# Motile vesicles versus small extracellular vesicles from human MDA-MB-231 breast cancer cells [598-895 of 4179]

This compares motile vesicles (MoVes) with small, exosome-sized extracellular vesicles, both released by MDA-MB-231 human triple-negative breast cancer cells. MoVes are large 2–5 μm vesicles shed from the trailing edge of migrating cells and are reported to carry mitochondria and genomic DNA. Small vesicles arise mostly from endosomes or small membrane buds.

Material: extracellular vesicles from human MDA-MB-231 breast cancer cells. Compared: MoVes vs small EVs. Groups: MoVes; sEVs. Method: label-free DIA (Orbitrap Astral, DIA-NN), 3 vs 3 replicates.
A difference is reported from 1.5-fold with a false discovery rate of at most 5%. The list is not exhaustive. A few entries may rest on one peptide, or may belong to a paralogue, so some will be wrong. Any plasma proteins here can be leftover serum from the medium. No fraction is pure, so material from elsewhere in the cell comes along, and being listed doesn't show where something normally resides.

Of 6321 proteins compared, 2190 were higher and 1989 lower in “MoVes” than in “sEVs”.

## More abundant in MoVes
Glucosidase 2 subunit beta (PRKCSH): 69x; Sideroflexin-2 (SFXN2): 69x; Small ribosomal subunit protein mS22 (MRPS22): 68x; GrpE protein homolog 1, mitochondrial (GRPEL1): 68x; Oligosaccharyltransferase complex subunit OSTC (OSTC): 67x; D-beta-hydroxybutyrate dehydrogenase, mitochondrial (BDH1): 66x; Cytochrome c oxidase assembly factor 7 (COA7): 66x; ATP-binding cassette sub-family D member 3 (ABCD3): 66x; ATP-binding cassette sub-family B member 10, mitochondrial (ABCB10): 65x; Large ribosomal subunit protein bL28m (MRPL28): 65x; Peptidyl-prolyl cis-trans isomerase F, mitochondrial (PPIF): 65x; Protein C-mannosyl-transferase DPY19L1 (DPY19L1): 64x; Protein SCO2 homolog, mitochondrial (SCO2): 63x; OCIA domain-containing protein 1 (OCIAD1): 63x; Very long chain fatty acid elongase 5 (ELOVL5): 62x; Thioredoxin reductase-like selenoprotein T (SELENOT): 62x; Phytanoyl-CoA hydroxylase-interacting protein (PHYHIP): 61x; Peptidyl-prolyl cis-trans isomerase FKBP9 (FKBP9): 61x; Carnitine O-palmitoyltransferase 1, liver isoform (CPT1A): 61x; Bcl-2 homologous antagonist/killer (BAK1): 61x; Transmembrane protein 245 (TMEM245): 60x; Amine oxidase [flavin-containing] A (MAOA): 60x; Mitochondrial import inner membrane translocase subunit Tim29 (TIMM29): 60x; Proton-coupled zinc antiporter SLC30A9, mitochondrial (SLC30A9): 60x; Stromal cell-derived factor 2 (SDF2): 60x; ATP-dependent zinc metalloprotease YME1L1 (YME1L1): 59x; Dolichyl-diphosphooligosaccharide--protein glycosyltransferase 48 kDa subunit (DDOST): 59x.
Protein transport protein Sec61 subunit gamma (SEC61G): 59x; NADH-ubiquinone oxidoreductase 75 kDa subunit, mitochondrial (NDUFS1): 59x; Dolichyl-diphosphooligosaccharide--protein glycosyltransferase subunit STT3B (STT3B): 58x; Trifunctional enzyme subunit alpha, mitochondrial (HADHA): 58x; Large ribosomal subunit protein mL37 (MRPL37): 58x; 2-oxoglutarate dehydrogenase complex component E1 (OGDH): 58x; Lipid scramblase CLPTM1L (CLPTM1L): 58x; GPI-anchor transamidase component PIGS (PIGS): 57x; Dolichyl-diphosphooligosaccharide--protein glycosyltransferase subunit STT3A (STT3A): 57x; Large ribosomal subunit protein uL22m (MRPL22): 57x; Small integral membrane protein 15 (SMIM15): 57x; Large ribosomal subunit protein uL15m (MRPL15): 56x; Protein-serine O-palmitoleoyltransferase porcupine (PORCN): 56x; ATP-dependent clpX-like chaperone, mitochondrial (CLPX): 55x; Large ribosomal subunit protein uL2m (MRPL2): 55x; Mitochondrial import inner membrane translocase subunit TIM44 (TIMM44): 55x; Complex I intermediate-associated protein 30, mitochondrial (NDUFAF1): 54x; Peroxisomal membrane protein PEX14 (PEX14): 54x; Protein transport protein Sec61 subunit alpha isoform 1 (SEC61A1): 54x; Methylcrotonoyl-CoA carboxylase beta chain, mitochondrial (MCCC2): 54x; Acyl-coenzyme A diphosphatase NUDT19 (NUDT19): 53x; Phosphatidate cytidylyltransferase 2 (CDS2): 53x; Magnesium transporter NIPA1 (NIPA1): 53x; Thioredoxin-related transmembrane protein 4 (TMX4): 53x; Leucine-rich PPR motif-containing protein, mitochondrial (LRPPRC): 53x; UDP-N-acetylglucosamine--dolichyl-phosphate N-acetylglucosaminephosphotransferase (DPAGT1): 53x; Signal peptidase complex catalytic subunit SEC11A (SEC11A): 52x.
Oxaloacetate tautomerase FAHD1, mitochondrial (FAHD1): 52x; Small ribosomal subunit protein uS12m (MRPS12): 52x; Protein disulfide isomerase CRELD1 (CRELD1): 52x; Protein sel-1 homolog 1 (SEL1L): 51x; ER membrane protein complex subunit 1 (EMC1): 51x; LYR motif-containing protein 4 (LYRM4): 51x; Adenosine 5'-monophosphoramidase HINT2 (HINT2): 51x; Signal peptidase complex subunit 3 (SPCS3): 51x; Catechol O-methyltransferase domain-containing protein 1 (COMTD1): 51x; Dolichyl-diphosphooligosaccharide--protein glycosyltransferase subunit TMEM258 (TMEM258): 51x; Cytochrome c oxidase subunit 7A2-like, mitochondrial (COX7A2L): 50x; Large ribosomal subunit protein uL16m (MRPL16): 50x; Ubiquinol-cytochrome c reductase complex assembly factor 1 (UQCC1): 50x; Protein NipSnap homolog 3A (NIPSNAP3A): 50x; Protein transport protein Sec61 subunit alpha isoform 2 (SEC61A2): 50x; Translocating chain-associated membrane protein 2 (TRAM2): 50x; Small ribosomal subunit protein uS9m (MRPS9): 50x; Normal mucosa of esophagus-specific gene 1 protein (NMES1): 50x; Putative lipid scramblase CLPTM1 (CLPTM1): 50x; Tapasin (TAPBP): 49x; m-AAA protease-interacting protein 1, mitochondrial (MAIP1): 49x; Erlin-2 (ERLIN2): 49x; COX assembly mitochondrial protein homolog (CMC1): 49x; Pyrroline-5-carboxylate reductase 2 (PYCR2): 48x; Signal peptidase complex catalytic subunit SEC11C (SEC11C): 48x; Zinc transporter ZIP13 (SLC39A13): 48x; Mitochondrial import inner membrane translocase subunit Tim13 (TIMM13): 48x.
NADH dehydrogenase [ubiquinone] 1 alpha subcomplex assembly factor 2 (NDUFAF2): 48x; Cytochrome c oxidase subunit 6B1 (COX6B1): 48x; Ubiquinone biosynthesis O-methyltransferase, mitochondrial (COQ3): 47x; 3-hydroxyisobutyryl-CoA hydrolase, mitochondrial (HIBCH): 47x; Large ribosomal subunit protein uL11m (MRPL11): 47x; Nurim (NRM): 47x; Peptidyl-prolyl cis-trans isomerase FKBP2 (FKBP2): 47x; Coiled-coil domain-containing protein 127 (CCDC127): 47x; Vitamin K epoxide reductase complex subunit 1 (VKORC1): 47x; GEL complex subunit OPTI (RAB5IF): 47x; Stress-70 protein, mitochondrial (HSPA9): 47x; Transcription termination factor 3, mitochondrial (MTERF3): 46x; Protein disulfide-isomerase A4 (PDIA4): 46x; Large ribosomal subunit protein bL27m (MRPL27): 46x; Dol-P-Man:Man(5)GlcNAc(2)-PP-Dol alpha-1,3-mannosyltransferase (ALG3): 45x; Mitochondrial inner membrane m-AAA protease component AFG3L2 (AFG3L2): 45x; Phosphatidate cytidylyltransferase, mitochondrial (TAMM41): 45x; NADH dehydrogenase [ubiquinone] 1 alpha subcomplex subunit 3 (NDUFA3): 45x; Large ribosomal subunit protein mL65 (MRPS30): 44x; Delta(3,5)-Delta(2,4)-dienoyl-CoA isomerase, mitochondrial (ECH1): 44x; DnaJ homolog subfamily A member 3, mitochondrial (DNAJA3): 44x; Small ribosomal subunit protein mS27 (MRPS27): 44x; Small ribosomal subunit protein bS6m (MRPS6): 44x; Protein disulfide-isomerase A3 (PDIA3): 43x; Trifunctional enzyme subunit beta, mitochondrial (HADHB): 43x; Tetratricopeptide repeat protein 19, mitochondrial (TTC19): 43x; Endoplasmic reticulum resident protein 29 (ERP29): 43x.
Signal peptidase complex subunit 2 (SPCS2): 43x; BOS complex subunit NCLN (NCLN): 42x; Probable glutathione peroxidase 8 (GPX8): 42x; Protein NipSnap homolog 1 (NIPSNAP1): 42x; Large ribosomal subunit protein bL9m (MRPL9): 42x; sn-1-specific diacylglycerol lipase ABHD11 (ABHD11): 42x; 5-cytosine rRNA methyltransferase NSUN4 (NSUN4): 41x; Antigen peptide transporter 1 (TAP1): 41x; 3-hydroxyisobutyrate dehydrogenase, mitochondrial (HIBADH): 41x; Mitochondrial import inner membrane translocase subunit TIM16 (PAM16): 41x; Heat shock protein 75 kDa, mitochondrial (TRAP1): 41x; Signal recognition particle receptor subunit beta (SRPRB): 40x; G-rich sequence factor 1 (GRSF1): 40x; 2-iminobutanoate/2-iminopropanoate deaminase (RIDA): 40x; Protein jagunal homolog 1 (JAGN1): 40x; Erlin-1 (ERLIN1): 40x; Complement component 1 Q subcomponent-binding protein, mitochondrial (C1QBP): 40x; Polymerase delta-interacting protein 2 (POLDIP2): 40x; Dolichyl pyrophosphate Man9GlcNAc2 alpha-1,3-glucosyltransferase (ALG6): 39x; GPI-anchor transamidase component GPAA1 (GPAA1): 39x; Dolichyl-diphosphooligosaccharide--protein glycosyltransferase subunit 2 (RPN2): 39x; Transcription factor A, mitochondrial (TFAM): 39x; GPI-anchor transamidase component PIGT (PIGT): 39x.

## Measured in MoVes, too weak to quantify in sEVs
Large ribosomal subunit protein mL54 (MRPL54): 3/3 replicates; Mitochondrial S-adenosylmethionine carrier protein (SLC25A26): 3/3 replicates; ATP-binding cassette sub-family D member 1 (ABCD1): 3/3 replicates; Delta(14)-sterol reductase TM7SF2 (TM7SF2): 3/3 replicates; Prostaglandin G/H synthase 1 (PTGS1): 3/3 replicates; Proline dehydrogenase 1, mitochondrial (PRODH): 3/3 replicates; E3 ubiquitin-protein ligase RNF139 (RNF139): 3/3 replicates; Solute carrier family 25 member 43 (SLC25A43): 3/3 replicates; E3 ubiquitin-protein ligase RNF26 (RNF26): 3/3 replicates; MICOS complex subunit MIC10 (MICOS10): 3/3 replicates; Atypical kinase COQ8B, mitochondrial (COQ8B): 3/3 replicates; Succinate dehydrogenase assembly factor 4, mitochondrial (SDHAF4): 3/3 replicates; Thioredoxin domain-containing protein 11 (TXNDC11): 3/3 replicates; T-cell activation inhibitor, mitochondrial (TCAIM): 3/3 replicates; Zinc transporter SLC39A7 (SLC39A7): 3/3 replicates; Kynurenine/alpha-aminoadipate aminotransferase, mitochondrial (AADAT): 3/3 replicates; Triple QxxK/R motif-containing protein (TRIQK): 3/3 replicates; Radical S-adenosyl methionine domain-containing protein 1, mitochondrial (RSAD1): 3/3 replicates; GPI alpha-1,4-mannosyltransferase I, catalytic subunit (PIGM): 3/3 replicates.
Anoctamin-1 (ANO1): 3/3 replicates; Repulsive guidance molecule B (RGMB): 3/3 replicates; Protein PHTF1 (PHTF1): 3/3 replicates; Epiplakin (EPPK1): 3/3 replicates; Properdin (CFP): 3/3 replicates; Solute carrier family 35 member E4 (SLC35E4): 3/3 replicates; Nuclear envelope phosphatase-regulatory subunit 1 (CNEP1R1): 3/3 replicates; Cystatin-S (CST4): 3/3 replicates; Major facilitator superfamily domain-containing protein 9 (MFSD9): 3/3 replicates; COMM domain-containing protein 6 (COMMD6): 3/3 replicates; HIG1 domain family member 2A, mitochondrial (HIGD2A): 3/3 replicates; Sphingomyelin phosphodiesterase 2 (SMPD2): 3/3 replicates; E3 ubiquitin ligase RNF121 (RNF121): 3/3 replicates; Very long chain fatty acid elongase 6 (ELOVL6): 3/3 replicates; ATP synthase F(1) complex subunit epsilon, mitochondrial (ATP5F1E): 3/3 replicates; Very-long-chain (3R)-3-hydroxyacyl-CoA dehydratase 1 (HACD1): 3/3 replicates; Apoptosis regulator Bcl-2 (BCL2): 3/3 replicates; Triacylglycerol hydrolase DDHD2 (DDHD2): 3/3 replicates.

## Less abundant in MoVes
Ribosomal RNA small subunit methyltransferase NEP1 (EMG1): 7x; DNA replication licensing factor MCM2 (MCM2): 7x; Serine protease HTRA3 (HTRA3): 7x; Integrator complex subunit 9 (INTS9): 7x; Protein IWS1 homolog (IWS1): 7x; Nuclear respiratory factor 1 (NRF1): 7x; REST corepressor 1 (RCOR1): 7x; Gamma-tubulin complex component 6 (TUBGCP6): 7x; Treacle protein (TCOF1): 6.9x; Protein sprouty homolog 2 (SPRY2): 6.9x; CCN family member 1 (CCN1): 6.8x; U2 small nuclear ribonucleoprotein B'' (SNRPB2): 6.8x; IST1 homolog (IST1): 6.8x; Tetraspanin-4 (TSPAN4): 6.8x; Transcription intermediary factor 1-alpha (TRIM24): 6.8x; 17S U2 SnRNP complex component HTATSF1 (HTATSF1): 6.8x; Double-strand break repair protein MRE11 (MRE11): 6.8x; KH domain-containing, RNA-binding, signal transduction-associated protein 1 (KHDRBS1): 6.7x; Integrator complex subunit 1 (INTS1): 6.7x; Integrator complex subunit 6 (INTS6): 6.7x; Tetraspanin-17 (TSPAN17): 6.7x; mRNA turnover protein 4 homolog (MRTO4): 6.6x; Nuclear valosin-containing protein-like (NVL): 6.6x.
Anosmin-1 (ANOS1): 6.5x; Serine/arginine-rich splicing factor 10 (SRSF10): 6.5x; DNA replication licensing factor MCM7 (MCM7): 6.5x; Cell division cycle and apoptosis regulator protein 1 (CCAR1): 6.5x; Tetraspanin-9 (TSPAN9): 6.5x; Protein tweety homolog 2 (TTYH2): 6.5x; Multifunctional protein CAD (CAD): 6.4x; Proteinase-activated receptor 2 (F2RL1): 6.4x; Protein YIPF4 (YIPF4): 6.4x; Lysyl oxidase homolog 2 (LOXL2): 6.3x; DNA-3-methyladenine glycosylase (MPG): 6.3x; Splicing factor 3B subunit 2 (SF3B2): 6.3x; E3 ubiquitin-protein ligase RNF144B (RNF144B): 6.3x; Nucleoplasmin-3 (NPM3): 6.3x; Ubiquitin-associated domain-containing protein 2 (UBAC2): 6.3x; Glypican-6 (GPC6): 6.3x; Mesoderm induction early response protein 1 (MIER1): 6.2x; Programmed cell death 6-interacting protein (PDCD6IP): 6.2x; Dehydrodolichyl diphosphate synthase complex subunit NUS1 (NUS1): 6.1x; Leucine-rich repeat and WD repeat-containing protein 1 (LRWD1): 6.1x; Ribosome biogenesis protein WDR12 (WDR12): 6.1x; Lactadherin (MFGE8): 6.1x; Chromodomain-helicase-DNA-binding protein 4 (CHD4): 6.1x.
Lysyl oxidase homolog 4 (LOXL4): 6.1x; G-protein coupled receptor family C group 5 member B (GPRC5B): 6.1x; Cyclin-dependent kinase 11B (CDK11B): 6x; Actin-like protein 6A (ACTL6A): 6x; Pogo transposable element with ZNF domain (POGZ): 6x; Phospholipid transfer protein (PLTP): 6x; RNA-binding protein 26 (RBM26): 6x; SWI/SNF-related matrix-associated actin-dependent regulator of chromatin subfamily D member 2 (SMARCD2): 6x; Proton-transporting V-type ATPase complex assembly regulator TMEM9 (TMEM9): 5.9x; Growth/differentiation factor 15 (GDF15): 5.9x; Probable ATP-dependent RNA helicase DDX46 (DDX46): 5.9x; Nucleophosmin (NPM1): 5.9x; Peptidylprolyl isomerase domain and WD repeat-containing protein 1 (PPWD1): 5.9x; Gamma-tubulin complex component 5 (TUBGCP5): 5.9x; Protein tweety homolog 3 (TTYH3): 5.8x; Acetyl-CoA carboxylase 1 (ACACA): 5.8x; Replication protein A 70 kDa DNA-binding subunit (RPA1): 5.8x; Hedgehog-interacting protein (HHIP): 5.8x; Cleavage and polyadenylation specificity factor subunit 7 (CPSF7): 5.8x; DNA repair protein XRCC1 (XRCC1): 5.7x; U5 small nuclear ribonucleoprotein 200 kDa helicase (SNRNP200): 5.7x; DNA replication licensing factor MCM5 (MCM5): 5.7x; Prostaglandin F2 receptor negative regulator (PTGFRN): 5.7x.
Conserved oligomeric Golgi complex subunit 5 (COG5): 5.7x; Probable rRNA-processing protein EBP2 (EBNA1BP2): 5.6x; Ragulator complex protein LAMTOR1 (LAMTOR1): 5.6x; Olfactomedin-like protein 2A (OLFML2A): 5.6x; Asparagine synthetase [glutamine-hydrolyzing] (ASNS): 5.6x; Cell cycle and apoptosis regulator protein 2 (CCAR2): 5.6x; Replication protein A 32 kDa subunit (RPA2): 5.6x; Nibrin (NBN): 5.5x; Histone H1.5 (H1-5): 5.5x; Condensin-2 complex subunit H2 (NCAPH2): 5.5x; Phosphorylase b kinase regulatory subunit alpha, liver isoform (PHKA2): 5.5x; DNA ligase 1 (LIG1): 5.5x; tRNA pseudouridine(38/39) synthase (PUS3): 5.5x; Protein Red (IK): 5.4x; DAZ-associated protein 1 (DAZAP1): 5.4x; Tubulin alpha-3E chain (TUBA3E): 5.4x; X-ray repair cross-complementing protein 6 (XRCC6): 5.4x; Tetraspanin-5 (TSPAN5): 5.4x; Conserved oligomeric Golgi complex subunit 6 (COG6): 5.4x; Phenylalanine--tRNA ligase alpha subunit (FARSA): 5.4x; Deoxynucleoside triphosphate triphosphohydrolase SAMHD1 (SAMHD1): 5.4x; ATP-dependent RNA helicase DHX15 (DHX15): 5.4x; Calpain-7 (CAPN7): 5.4x.
Fibulin-1 (FBLN1): 5.3x; Semaphorin-3C (SEMA3C): 5.3x; DET1- and DDB1-associated protein 1 (DDA1): 5.3x; Tetranectin (CLEC3B): 5.3x; Tetraspanin-1 (TSPAN1): 5.3x; Bcl-2-associated transcription factor 1 (BCLAF1): 5.3x; Eukaryotic initiation factor 4A-III (EIF4A3): 5.3x; Sodium/hydrogen exchanger 8 (SLC9A8): 5.3x; Pre-mRNA-splicing factor ATP-dependent RNA helicase DHX16 (DHX16): 5.3x; Nucleolar RNA helicase 2 (DDX21): 5.3x; Cyclin-dependent kinase 9 (CDK9): 5.2x; Histone deacetylase 2 (HDAC2): 5.2x; Complement factor B (CFB): 5.2x; Periostin (POSTN): 5.2x; N-acetylneuraminate-9-phosphate synthase (NANS): 5.2x; Cysteine-rich and transmembrane domain-containing protein 1 (CYSTM1): 5.2x; Alpha-amylase 1B (AMY1B): 5.2x; Four-jointed box protein 1 (FJX1): 5.2x; EKC/KEOPS complex subunit TP53RK (TP53RK): 5.2x; General transcription factor IIF subunit 2 (GTF2F2): 5.1x; Integrator complex subunit 13 (INTS13): 5.1x; Complement C3 (C3): 5.1x; ATR-interacting protein (ATRIP): 5.1x.
DNA replication licensing factor MCM4 (MCM4): 5.1x; S-adenosylmethionine synthase isoform type-1 (MAT1A): 5.1x; Tetraspanin-2 (TSPAN2): 5.1x; Flap endonuclease 1 (FEN1): 5.1x; Protein sprouty homolog 1 (SPRY1): 5.1x; Neuronal membrane glycoprotein M6-a (GPM6A): 5x; Ubiquitin-conjugating enzyme E2 variant 3 (UEVLD): 5x; Bromodomain-containing protein 4 (BRD4): 5x; Splicing factor 3A subunit 3 (SF3A3): 5x; Phosphorylase b kinase regulatory subunit beta (PHKB): 5x; DNA-directed RNA polymerase I subunit RPA2 (POLR1B): 5x; Serine/arginine repetitive matrix protein 2 (SRRM2): 5x; Spastin (SPAST): 5x; Mediator of RNA polymerase II transcription subunit 14 (MED14): 5x; N-acylneuraminate cytidylyltransferase (CMAS): 5x.